## Danio rerio aldoaa Fructose-bisphosphate aldolase

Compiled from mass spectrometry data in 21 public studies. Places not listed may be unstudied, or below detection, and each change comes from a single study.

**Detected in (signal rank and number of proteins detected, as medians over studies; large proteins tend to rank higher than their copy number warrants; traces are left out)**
ventricle	#14 of 5000 (1 study)
atrium	#17 of 5300 (1 study)
PAC2 cells	#27 of 6400 (1 study)
larva	#31 of 1300 (1 study)
heart atrium	#28 of 830 (1 study)
heart ventricle	#23 of 440 (1 study)
heart	#38 of 1200 (1 study)
endothelial cells	#100 of 2000 (1 study)
eye	#100 of 1700 (2 studies, 97 to 100)
telencephalon	#69 of 700 (1 study)
testis	#130 of 1100 (1 study)
sperm	#280 of 4700 (1 study)
tectum and habenula	#110 of 720 (1 study)
medulla oblongata	#110 of 580 (1 study)
larval trunk	#410 of 5700 (1 study)
embryo	#300 of 1500 (3 studies, 280 to 660)
gut	#200 of 480 (1 study)
gastrointestinal tract	#600 of 1700 (1 study)
liver	#840 of 3000 (2 studies, 310 to 1400)

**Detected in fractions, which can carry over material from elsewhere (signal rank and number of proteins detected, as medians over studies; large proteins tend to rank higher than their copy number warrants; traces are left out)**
heart ventricle, half-decellularized extracellular matrix	#44 of 370 (1 study)
skeletal muscle, mitochondria	#82 of 1100 (1 study)
heart ventricle, decellularized extracellular matrix	#53 of 360 (1 study)
retina photoreceptors, outer segments	#170 of 1000 (1 study)
lens, cortex	#300 of 1600 (1 study)
lens, nucleus	#430 of 1500 (1 study)

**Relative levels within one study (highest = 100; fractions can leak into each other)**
fractions of heart ventricle: whole 100, half-decellularized extracellular matrix 53, decellularized extracellular matrix 45

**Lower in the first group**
day 28 (late stationary phase) vs day 4 (early exponential phase) [zebrafish PAC2 embryonic cell line cultured cells]: 2× (n=3)

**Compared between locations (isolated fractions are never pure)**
lens nucleus vs lens cortex [lens of adult wild-type AB zebrafish]: 1.6× lower (n=3)